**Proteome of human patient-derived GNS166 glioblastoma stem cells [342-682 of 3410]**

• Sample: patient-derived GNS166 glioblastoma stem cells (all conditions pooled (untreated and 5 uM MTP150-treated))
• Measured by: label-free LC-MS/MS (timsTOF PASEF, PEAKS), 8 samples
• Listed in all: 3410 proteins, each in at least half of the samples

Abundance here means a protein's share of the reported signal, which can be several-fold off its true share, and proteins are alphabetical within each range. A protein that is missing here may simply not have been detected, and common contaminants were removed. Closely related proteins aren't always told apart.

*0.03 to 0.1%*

| symbol | description |
| --- | --- |
| ABCE1 | ATP-binding cassette sub-family E member 1 |
| ABCF1 | ATP-binding cassette sub-family F member 1 |
| ACAT1 | Acetyl-CoA acetyltransferase, mitochondrial |
| ACO2 | Aconitate hydratase, mitochondrial |
| ACOT9 | Acyl-coenzyme A thioesterase 9, mitochondrial |
| ADH5 | Alcohol dehydrogenase class-3 |
| AIFM1 | Apoptosis-inducing factor 1, mitochondrial |
| AK2 | Adenylate kinase 2, mitochondrial |
| ALCAM | CD166 antigen |
| ALDH7A1 | Alpha-aminoadipic semialdehyde dehydrogenase |
| ALYREF | THO complex subunit 4 |
| AP2M1 | AP-2 complex subunit mu |
| ARCN1 | Coatomer subunit delta |
| ARPC2 | Actin-related protein 2/3 complex subunit 2 |
| ATIC | Bifunctional purine biosynthesis protein ATIC |
| ATP5F1C | ATP synthase F(1) complex subunit gamma, mitochondrial |
| ATP5MF | ATP synthase F(0) complex subunit f, mitochondrial |
| ATP5PB | ATP synthase peripheral stalk subunit b, mitochondrial |
| ATP5PO | ATP synthase peripheral stalk subunit OSCP, mitochondrial |
| ATXN10 | Ataxin-10 |
| BCAP31 | B-cell receptor-associated protein 31 |
| BCLAF1 | Bcl-2-associated transcription factor 1 |
| BSG | Basigin |
| BUB3 | Mitotic checkpoint protein BUB3 |
| C1QBP | Complement component 1 Q subcomponent-binding protein, mitochondrial |
| CACYBP | Calcyclin-binding protein |
| CAPN2 | Calpain-2 catalytic subunit |
| CAPRIN1 | Caprin-1 |
| CAPZA1 | F-actin-capping protein subunit alpha-1 |
| CAT | Catalase |
| CAV1 | Caveolin-1 |
| CBR1 | Carbonyl reductase [NADPH] 1 |
| CDC42 | Cell division control protein 42 homolog |
| CLIC4 | Chloride intracellular channel protein 4 |
| COPB1 | Coatomer subunit beta |
| CSNK2A1 | Casein kinase II subunit alpha |
| CSRP2 | Cysteine and glycine-rich protein 2 |
| CTNNA1 | Catenin alpha-1 |
| CTPS1 | CTP synthase 1 |
| CYB5B | Cytochrome b5 type B |
| CYC1 | Cytochrome c1, heme protein, mitochondrial |
| CYCS | Cytochrome c |
| DARS1 | Aspartate--tRNA ligase, cytoplasmic |
| DBN1 | Drebrin |
| DBNL | Drebrin-like protein |
| DDB1 | DNA damage-binding protein 1 |
| DDOST | Dolichyl-diphosphooligosaccharide--protein glycosyltransferase 48 kDa subunit |
| DDX1 | ATP-dependent RNA helicase DDX1 |
| DDX39B | Spliceosome RNA helicase DDX39B |
| DECR1 | 2,4-dienoyl-CoA reductase [(3E)-enoyl-CoA-producing], mitochondrial |
| DEK | Protein DEK |
| DHCR7 | 7-dehydrocholesterol reductase |
| DIAPH1 | Protein diaphanous homolog 1 |
| DLD | Dihydrolipoyl dehydrogenase, mitochondrial |
| DNAJA1 | DnaJ homolog subfamily A member 1 |
| DNM1L | Dynamin-1-like protein |
| DPYSL3 | Dihydropyrimidinase-related protein 3 |
| DST | Dystonin |
| DSTN | Destrin |
| EEA1 | Early endosome antigen 1 |
| EEF1B2 | Elongation factor 1-beta |
| EFTUD2 | 116 kDa U5 small nuclear ribonucleoprotein component |
| EIF1AX | Eukaryotic translation initiation factor 1A, X-chromosomal |
| EIF3C | Eukaryotic translation initiation factor 3 subunit C |
| EIF3E | Eukaryotic translation initiation factor 3 subunit E |
| EIF3H | Eukaryotic translation initiation factor 3 subunit H |
| EIF3I | Eukaryotic translation initiation factor 3 subunit I |
| EIF3L | Eukaryotic translation initiation factor 3 subunit L |
| EIF4A3 | Eukaryotic initiation factor 4A-III |
| EIF4G2 | Eukaryotic translation initiation factor 4 gamma 2 |
| EIF6 | Eukaryotic translation initiation factor 6 |
| ELAVL1 | ELAV-like protein 1 |
| EPB41L2 | Band 4.1-like protein 2 |
| ERP29 | Endoplasmic reticulum resident protein 29 |
| ERP44 | Endoplasmic reticulum resident protein 44 |
| EWSR1 | RNA-binding protein EWS |
| FARSB | Phenylalanine--tRNA ligase beta subunit |
| FBL | rRNA 2'-O-methyltransferase fibrillarin |
| FDPS | Farnesyl pyrophosphate synthase |
| FEN1 | Flap endonuclease 1 |
| FUBP1 | Far upstream element-binding protein 1 |
| FUS | RNA-binding protein FUS |
| GART | Trifunctional purine biosynthetic protein adenosine-3 |
| GCN1 | Stalled ribosome sensor GCN1 |
| GGH | Gamma-glutamyl hydrolase |
| GLS | Glutaminase kidney isoform, mitochondrial |
| GLUD1 | Glutamate dehydrogenase 1, mitochondrial |
| GMDS | GDP-mannose 4,6 dehydratase |
| GMPS | GMP synthase [glutamine-hydrolyzing] |
| GNAI2 | Guanine nucleotide-binding protein G(i) subunit alpha-2 |
| GPC4 | Glypican-4 |
| GPD2 | Glycerol-3-phosphate dehydrogenase, mitochondrial |
| GRHPR | Glyoxylate reductase/hydroxypyruvate reductase |
| GSN | Gelsolin |
| GSR | Glutathione reductase, mitochondrial |
| GSTM2 | Glutathione S-transferase Mu 2 |
| GSTM3 | Glutathione S-transferase Mu 3 |
| H1-5 | Histone H1.5 |
| HADH | Hydroxyacyl-coenzyme A dehydrogenase, mitochondrial |
| HADHB | Trifunctional enzyme subunit beta, mitochondrial |
| HDGF | Hepatoma-derived growth factor |
| HK1 | Hexokinase-1 |
| HMGB2 | High mobility group protein B2 |
| HNRNPA0 | Heterogeneous nuclear ribonucleoprotein A0 |
| HNRNPDL | Heterogeneous nuclear ribonucleoprotein D-like |
| HNRNPF | Heterogeneous nuclear ribonucleoprotein F |
| HNRNPH1 | Heterogeneous nuclear ribonucleoprotein H |
| HNRNPH3 | Heterogeneous nuclear ribonucleoprotein H3 |
| HNRNPUL2 | Heterogeneous nuclear ribonucleoprotein U-like protein 2 |
| HPRT1 | Hypoxanthine-guanine phosphoribosyltransferase |
| HSD17B10 | 3-hydroxyacyl-CoA dehydrogenase type-2 |
| HSD17B12 | Very-long-chain 3-oxoacyl-CoA reductase |
| HSDL2 | Hydroxysteroid dehydrogenase-like protein 2 |
| HSPA4L | Heat shock 70 kDa protein 4L |
| HSPE1 | 10 kDa heat shock protein, mitochondrial |
| HSPH1 | Heat shock protein 105 kDa |
| IDH3A | Isocitrate dehydrogenase [NAD] subunit alpha, mitochondrial |
| IMMT | MICOS complex subunit MIC60 |
| ITGB1 | Integrin beta-1 |
| KHDRBS1 | KH domain-containing, RNA-binding, signal transduction-associated protein 1 |
| KIF5B | Kinesin-1 heavy chain |
| KPNA2 | Importin subunit alpha-1 |
| KPNA4 | Importin subunit alpha-3 |
| LASP1 | LIM and SH3 domain protein 1 |
| LIMA1 | LIM domain and actin-binding protein 1 |
| LMAN2 | Vesicular integral-membrane protein VIP36 |
| LSS | Lanosterol synthase |
| MARCKS | Myristoylated alanine-rich C-kinase substrate |
| MARS1 | Methionine--tRNA ligase, cytoplasmic |
| MAT2A | S-adenosylmethionine synthase isoform type-2 |
| MCM2 | DNA replication licensing factor MCM2 |
| MCM3 | DNA replication licensing factor MCM3 |
| MCM4 | DNA replication licensing factor MCM4 |
| MCM5 | DNA replication licensing factor MCM5 |
| MCM6 | DNA replication licensing factor MCM6 |
| MCM7 | DNA replication licensing factor MCM7 |
| MIF | Macrophage migration inhibitory factor |
| MRTO4 | mRNA turnover protein 4 homolog |
| MTCH2 | Mitochondrial carrier homolog 2 |
| MTHFD1 | C-1-tetrahydrofolate synthase, cytoplasmic |
| MYH10 | Myosin-10 |
| MYO1C | Unconventional myosin-Ic |
| NAA15 | N-alpha-acetyltransferase 15, NatA auxiliary subunit |
| NACA | Nascent polypeptide-associated complex subunit alpha, muscle-specific form |
| NARS1 | Asparagine--tRNA ligase, cytoplasmic |
| NASP | Nuclear autoantigenic sperm protein |
| NIBAN2 | Protein Niban 2 |
| NME2 | Nucleoside diphosphate kinase B |
| NNT | NAD(P) transhydrogenase, mitochondrial |
| NOP56 | Nucleolar protein 56 |
| NPEPPS | Puromycin-sensitive aminopeptidase |
| NSF | Vesicle-fusing ATPase |
| NSFL1C | NSFL1 cofactor p47 |
| NUDC | Nuclear migration protein nudC |
| OGDH | 2-oxoglutarate dehydrogenase complex component E1 |
| OLA1 | Obg-like ATPase 1 |
| P3H1 | Prolyl 3-hydroxylase 1 |
| PALM2AKAP2 | PALM2-AKAP2 fusion protein |
| PCBP1 | Poly(rC)-binding protein 1 |
| PCBP2 | Poly(rC)-binding protein 2 |
| PDE1C | Dual specificity calcium/calmodulin-dependent 3',5'-cyclic nucleotide phosphodiesterase 1C |
| PDHA1 | Pyruvate dehydrogenase E1 component subunit alpha, somatic form, mitochondrial |
| PDHB | Pyruvate dehydrogenase E1 component subunit beta, mitochondrial |
| PDLIM5 | PDZ and LIM domain protein 5 |
| PPA2 | Inorganic pyrophosphatase 2, mitochondrial |
| PPP2CA | Serine/threonine-protein phosphatase 2A catalytic subunit alpha isoform |
| PRDX3 | Thioredoxin-dependent peroxide reductase, mitochondrial |
| PRKAR1A | cAMP-dependent protein kinase type I-alpha regulatory subunit |
| PRMT1 | Protein arginine N-methyltransferase 1 |
| PRMT5 | Protein arginine N-methyltransferase 5 |
| PRPF19 | Pre-mRNA-processing factor 19 |
| PSAT1 | Phosphoserine aminotransferase |
| PSMA1 | Proteasome subunit alpha type-1 |
| PSMA2 | Proteasome subunit alpha type-2 |
| PSMA4 | Proteasome subunit alpha type-4 |
| PSMA5 | Proteasome subunit alpha type-5 |
| PSMA6 | Proteasome subunit alpha type-6 |
| PSMB1 | Proteasome subunit beta type-1 |
| PSMB2 | Proteasome subunit beta type-2 |
| PSMB4 | Proteasome subunit beta type-4 |
| PSMB5 | Proteasome subunit beta type-5 |
| PSMC1 | 26S proteasome regulatory subunit 4 |
| PSMC6 | 26S proteasome regulatory subunit 10B |
| PSMD1 | 26S proteasome non-ATPase regulatory subunit 1 |
| PSMD12 | 26S proteasome non-ATPase regulatory subunit 12 |
| PSMD13 | 26S proteasome non-ATPase regulatory subunit 13 |
| PSME1 | Proteasome activator complex subunit 1 |
| PTGES3 | Prostaglandin E synthase 3 |
| PUF60 | Poly(U)-binding-splicing factor PUF60 |
| PYGL | Glycogen phosphorylase, liver form |
| QARS1 | Glutamine--tRNA ligase |
| RAB14 | Ras-related protein Rab-14 |
| RAB7A | Ras-related protein Rab-7a |
| RAC1 | Ras-related C3 botulinum toxin substrate 1 |
| RALY | RNA-binding protein Raly |
| RANBP1 | Ran-specific GTPase-activating protein |
| RANGAP1 | Ran GTPase-activating protein 1 |
| RBBP7 | Histone-binding protein RBBP7 |
| RBM14 | RNA-binding protein 14 |
| RCC1 | Regulator of chromosome condensation |
| RCC2 | Protein RCC2 |
| RCN1 | Reticulocalbin-1 |
| RNH1 | Ribonuclease inhibitor |
| RPL11 | Large ribosomal subunit protein uL5 |
| RPL13A | Large ribosomal subunit protein uL13 |
| RPL23A | Large ribosomal subunit protein uL23 |
| RPL24 | Large ribosomal subunit protein eL24 |
| RPL27A | Large ribosomal subunit protein uL15 |
| RPL28 | Large ribosomal subunit protein eL28 |
| RPL29 | Large ribosomal subunit protein eL29 |
| RPL30 | Large ribosomal subunit protein eL30 |
| RPL31 | Large ribosomal subunit protein eL31 |
| RPL35 | Large ribosomal subunit protein uL29 |
| RPL36 | Large ribosomal subunit protein eL36 |
| RPL37A | Large ribosomal subunit protein eL43 |
| RPS12 | Small ribosomal subunit protein eS12 |
| RPS20 | Small ribosomal subunit protein uS10 |
| RPS23 | Small ribosomal subunit protein uS12 |
| RPS24 | Small ribosomal subunit protein eS24 |
| RPS25 | Small ribosomal subunit protein eS25 |
| RPS26 | Small ribosomal subunit protein eS26 |
| RPS29 | Small ribosomal subunit protein uS14 |
| RPS6 | Small ribosomal subunit protein eS6 |
| RRM1 | Ribonucleoside-diphosphate reductase large subunit |
| RTCB | RNA-splicing ligase RtcB homolog |
| RUVBL1 | RuvB-like 1 |
| RUVBL2 | RuvB-like 2 |
| SAMHD1 | Deoxynucleoside triphosphate triphosphohydrolase SAMHD1 |
| SARS1 | Serine--tRNA ligase, cytoplasmic |
| SDHA | Succinate dehydrogenase [ubiquinone] flavoprotein subunit, mitochondrial |
| SEC22B | Vesicle-trafficking protein SEC22b |
| SEC31A | Protein transport protein Sec31A |
| SEPTIN9 | Septin-9 |
| SERPINB6 | Serpin B6 |
| SET | Protein SET |
| SF3A1 | Splicing factor 3A subunit 1 |
| SF3B1 | Splicing factor 3B subunit 1 |
| SF3B2 | Splicing factor 3B subunit 2 |
| SF3B3 | Splicing factor 3B subunit 3 |
| SLC25A11 | Mitochondrial 2-oxoglutarate/malate carrier protein |
| SNRPB | Small nuclear ribonucleoprotein-associated proteins B and B' |
| SNRPD3 | Small nuclear ribonucleoprotein Sm D3 |
| SOD1 | Superoxide dismutase [Cu-Zn] |
| SORBS2 | Sorbin and SH3 domain-containing protein 2 |
| SPAG9 | C-Jun-amino-terminal kinase-interacting protein 4 |
| SQSTM1 | Sequestosome-1 |
| SRSF1 | Serine/arginine-rich splicing factor 1 |
| SRSF3 | Serine/arginine-rich splicing factor 3 |
| SRSF7 | Serine/arginine-rich splicing factor 7 |
| SSB | Lupus La protein |
| SSRP1 | FACT complex subunit SSRP1 |
| STAT1 | Signal transducer and activator of transcription 1-alpha/beta |
| STAT3 | Signal transducer and activator of transcription 3 |
| STOML2 | Stomatin-like protein 2, mitochondrial |
| STRAP | Serine-threonine kinase receptor-associated protein |
| STT3B | Dolichyl-diphosphooligosaccharide--protein glycosyltransferase subunit STT3B |
| SUPT16H | FACT complex subunit SPT16 |
| TARDBP | TAR DNA-binding protein 43 |
| TARS1 | Threonine--tRNA ligase 1, cytoplasmic |
| TECR | Very-long-chain enoyl-CoA reductase |
| TFRC | Transferrin receptor protein 1 |
| TMCO1 | Calcium load-activated calcium channel |
| TOMM22 | Mitochondrial import receptor subunit TOM22 homolog |
| TOMM70 | Mitochondrial import receptor subunit TOM70 |
| TOP1 | DNA topoisomerase 1 |
| TOP2A | DNA topoisomerase 2-alpha |
| TPM1 | Tropomyosin alpha-1 chain |
| TPM4 | Tropomyosin alpha-4 chain |
| TPR | Nucleoprotein TPR |
| TRA2B | Transformer-2 protein homolog beta |
| TRAP1 | Heat shock protein 75 kDa, mitochondrial |
| TUBB4B | Tubulin beta-4B chain |
| U2AF1 | Splicing factor U2AF 35 kDa subunit |
| U2AF2 | Splicing factor U2AF 65 kDa subunit |
| UPF1 | Regulator of nonsense transcripts 1 |
| UQCRC1 | Cytochrome b-c1 complex subunit 1, mitochondrial |
| USO1 | General vesicular transport factor p115 |
| USP9X | Ubiquitin carboxyl-terminal hydrolase 9X |
| VAT1 | Synaptic vesicle membrane protein VAT-1 homolog |
| VPS35 | Vacuolar protein sorting-associated protein 35 |
| YARS1 | Tyrosine--tRNA ligase, cytoplasmic |
| YWHAG | 14-3-3 protein gamma |

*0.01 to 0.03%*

| symbol | protein |
| --- | --- |
| ACSL4 | Long-chain-fatty-acid--CoA ligase 4 |
| AGPS | Alkyldihydroxyacetonephosphate synthase, peroxisomal |
| AP2A1 | AP-2 complex subunit alpha-1 |
| API5 | Apoptosis inhibitor 5 |
| ARF4 | ADP-ribosylation factor 4 |
| ATL3 | Atlastin-3 |
| CCAR2 | Cell cycle and apoptosis regulator protein 2 |
| CCDC47 | PAT complex subunit CCDC47 |
| CD59 | CD59 glycoprotein |
| CD70 | CD70 antigen |
| CNN2 | Calponin-2 |
| COPG1 | Coatomer subunit gamma-1 |
| CTNND1 | Catenin delta-1 |
| CTSB | Cathepsin B |
| DAZAP1 | DAZ-associated protein 1 |
| DNAJB1 | DnaJ homolog subfamily B member 1 |
| ECHS1 | Enoyl-CoA hydratase, mitochondrial |
| ECPAS | Proteasome adapter and scaffold protein ECM29 |
| ELOC | Elongin-C |
| FLOT1 | Flotillin-1 |
| FXR1 | RNA-binding protein FXR1 |
| G3BP2 | Ras GTPase-activating protein-binding protein 2 |
| HAT1 | Histone acetyltransferase type B catalytic subunit |
| HMGA1 | High mobility group protein HMG-I/HMG-Y |
| IDH1 | Isocitrate dehydrogenase [NADP] cytoplasmic |
| MAGOHB | Protein mago nashi homolog 2 |
| MAPK1 | Mitogen-activated protein kinase 1 |
| MTAP | S-methyl-5'-thioadenosine phosphorylase |
| NAPA | Alpha-soluble NSF attachment protein |
| NOP58 | Nucleolar protein 58 |
| NSDHL | Sterol-4-alpha-carboxylate 3-dehydrogenase, decarboxylating |
| NUMA1 | Nuclear mitotic apparatus protein 1 |
| OTUB1 | Ubiquitin thioesterase OTUB1 |
| PGM1 | Phosphoglucomutase-1 |
| PHGDH | D-3-phosphoglycerate dehydrogenase |
| PLOD1 | Procollagen-lysine,2-oxoglutarate 5-dioxygenase 1 |
| PNP | Purine nucleoside phosphorylase |
| POR | NADPH--cytochrome P450 reductase |
| PSMC3 | 26S proteasome regulatory subunit 6A |
| PSMD14 | 26S proteasome non-ATPase regulatory subunit 14 |
| PSME2 | Proteasome activator complex subunit 2 |
| RAD23B | UV excision repair protein RAD23 homolog B |
| RHOA | Transforming protein RhoA |
| SEPTIN11 | Septin-11 |
| SEPTIN2 | Septin-2 |
| SLC1A5 | Neutral amino acid transporter B(0) |
| SLC25A24 | Mitochondrial adenyl nucleotide antiporter SLC25A24 |
| SNRNP70 | U1 small nuclear ribonucleoprotein 70 kDa |
| SNRPE | Small nuclear ribonucleoprotein E |
| SSR4 | Translocon-associated protein subunit delta |
| SWAP70 | Switch-associated protein 70 |
| THRAP3 | Thyroid hormone receptor-associated protein 3 |
| TMED10 | Transmembrane emp24 domain-containing protein 10 |
| TMEM43 | Transmembrane protein 43 |
| TUBB6 | Tubulin beta-6 chain |
| TXN | Thioredoxin |
| UBA6 | Ubiquitin-like modifier-activating enzyme 6 |
| UBAP2L | Ubiquitin-associated protein 2-like |
| UBR4 | E3 ubiquitin-protein ligase UBR4 |